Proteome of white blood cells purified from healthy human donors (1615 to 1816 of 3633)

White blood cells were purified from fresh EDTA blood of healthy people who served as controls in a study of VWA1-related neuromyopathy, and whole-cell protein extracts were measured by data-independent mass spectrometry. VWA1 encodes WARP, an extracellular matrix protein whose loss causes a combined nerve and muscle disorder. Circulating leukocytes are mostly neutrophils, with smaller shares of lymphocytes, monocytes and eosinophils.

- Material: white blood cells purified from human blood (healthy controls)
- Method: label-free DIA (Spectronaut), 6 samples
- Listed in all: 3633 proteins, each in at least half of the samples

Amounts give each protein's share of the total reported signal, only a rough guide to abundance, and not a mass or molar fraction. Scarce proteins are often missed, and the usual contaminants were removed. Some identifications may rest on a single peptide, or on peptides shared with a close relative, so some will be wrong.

SEC22B: 21 ppm; STK24: 21 ppm; ARAP1: 21 ppm; MGST3: 21 ppm; CS: 21 ppm; ARSB: 21 ppm; ETFA: 21 ppm; VPS13C: 21 ppm; ASAP1: 21 ppm; GPD1L: 21 ppm; AK3: 21 ppm; ARHGEF18: 21 ppm; CYB5B: 21 ppm.
GLYR1: 21 ppm; SMARCA2: 21 ppm; H2AC21: 21 ppm; YWHAH: 21 ppm; CD58: 21 ppm; IPO5: 21 ppm; SNRPGP15/SNRPG: 21 ppm; CCDC93: 21 ppm; PIK3R4: 20 ppm; SLC25A11: 20 ppm; RGS10: 20 ppm; SULT1B1: 20 ppm; GTPBP2: 20 ppm.
LAMTOR2: 20 ppm; UBLCP1: 20 ppm; TTN: 20 ppm; SLK: 20 ppm; NANS: 20 ppm; THUMPD1: 20 ppm; SEPHS2: 20 ppm; PPP6R1: 20 ppm; LACTB: 20 ppm; DKC1: 20 ppm; STX3: 20 ppm; SPTB: 20 ppm; GBP2: 20 ppm.
LRPPRC: 20 ppm; ALPL: 20 ppm; ANO6: 20 ppm; NDUFB4: 20 ppm; MINDY1: 20 ppm; CNDP2: 20 ppm; XPOT: 20 ppm; BOLA2: 20 ppm; ACP2: 20 ppm; RAD21: 20 ppm; DDX39A: 20 ppm; HLA-DRA: 20 ppm; AP1S1: 20 ppm.
PRPSAP2: 20 ppm; H6PD: 20 ppm; DCPS: 20 ppm; MTAP: 20 ppm; EXOC7: 20 ppm; P2RY8: 20 ppm; EMC2: 20 ppm; STUB1: 20 ppm; IMPDH1: 20 ppm; CDIPT: 20 ppm; ARF3/ARF1: 20 ppm; SIGLEC9: 20 ppm; BZW1: 20 ppm.
ARHGAP30: 20 ppm; OSBP: 20 ppm; SLMAP: 20 ppm; SRPK2: 19 ppm; PIK3AP1: 19 ppm; EEF1D: 19 ppm; SUCLA2: 19 ppm; RPS6KA2: 19 ppm; HACD4: 19 ppm; ADAR: 19 ppm; CPSF7: 19 ppm; SMARCA5: 19 ppm; DCXR: 19 ppm.
SORD: 19 ppm; VTA1: 19 ppm; CXorf38: 19 ppm; NDUFB3: 19 ppm; ECHDC1: 19 ppm; RIPOR2: 19 ppm; C1QBP: 19 ppm; BTAF1: 19 ppm; ZC3HAV1: 19 ppm; CASP1: 19 ppm; IGKV4-1: 19 ppm; FGD3: 19 ppm; RTF2: 19 ppm.
DPP7: 19 ppm; APAF1: 19 ppm; SUSD3: 19 ppm; PKN1: 19 ppm; GNG11: 19 ppm; CASS4: 19 ppm; ITIH4: 19 ppm; VNN2: 19 ppm; DOCK5: 19 ppm; CYTH1: 19 ppm; ANKRD22: 19 ppm; DDX3X: 19 ppm; ELMOD2: 19 ppm.
LNPK: 19 ppm; NUCB2: 19 ppm; ARHGAP15: 19 ppm; TWF2: 19 ppm; LNPEP: 19 ppm; SCRN1: 19 ppm; RAB13: 19 ppm; GET4: 19 ppm; SLC15A4: 19 ppm; FAM98B: 19 ppm; ITPR1: 19 ppm; STAG2: 19 ppm; RAP1GDS1: 19 ppm.
RAB18: 18 ppm; IPO9: 18 ppm; LONP1: 18 ppm; RBM39: 18 ppm; GOLGA7: 18 ppm; DNAJA1: 18 ppm; CTBP1: 18 ppm; TM9SF3: 18 ppm; DENND4B: 18 ppm; PLG: 18 ppm; EXOC2: 18 ppm; STRIP1: 18 ppm; SERBP1: 18 ppm.
EMB: 18 ppm; P2RY12: 18 ppm; EEA1: 18 ppm; ATG7: 18 ppm; PHKG2: 18 ppm; UQCC2: 18 ppm; SIGLEC5: 18 ppm; EML2: 18 ppm; FUCA1: 18 ppm; COASY: 18 ppm; HNRNPH3: 18 ppm; PTPRA: 18 ppm; GMPPB: 18 ppm.
HDHD2: 18 ppm; GEMIN5: 18 ppm; PDLIM5: 18 ppm; POLR2A: 18 ppm; CLEC5A: 18 ppm; RBM3: 18 ppm; GBP1: 18 ppm; GPS1: 18 ppm; PHGDH: 18 ppm; PTPN12: 18 ppm; MAP2K3: 18 ppm; RASA1: 18 ppm; SHMT1: 18 ppm.
GUCY1A1: 18 ppm; CDC5L: 18 ppm; STBD1: 17 ppm; TOLLIP: 17 ppm; WASHC5: 17 ppm; TARDBP: 17 ppm; PLA2G4A: 17 ppm; DCTN4: 17 ppm; EIF2B1: 17 ppm; CYTH2: 17 ppm; MTX2: 17 ppm; TUBA1C: 17 ppm; ATG3: 17 ppm.
EDF1: 17 ppm; GALNS: 17 ppm; ALDH3A2: 17 ppm; SLC4A1: 17 ppm; NUDC: 17 ppm; PLAUR: 17 ppm; USP7: 17 ppm; TTC1: 17 ppm; PFDN5: 17 ppm; OLR1: 17 ppm; CNST: 17 ppm; ITGA5: 17 ppm; TCERG1: 17 ppm.
SUMF1: 17 ppm; PDCD4: 17 ppm; MYO1E: 17 ppm; KMT2A: 17 ppm; NDUFB8: 17 ppm; GALM: 17 ppm; SYNE1: 17 ppm; KIAA0513: 17 ppm; CP: 17 ppm; VARS1: 17 ppm; PPIE: 17 ppm; MAP1LC3B2/MAP1LC3B/MAP1LC3A: 17 ppm; ASL: 17 ppm.
IGKV3-20: 17 ppm; VAMP8: 17 ppm; APOE: 17 ppm; FAM107B: 17 ppm; CSNK2A1: 17 ppm; CD101: 16 ppm; RAB2A: 16 ppm.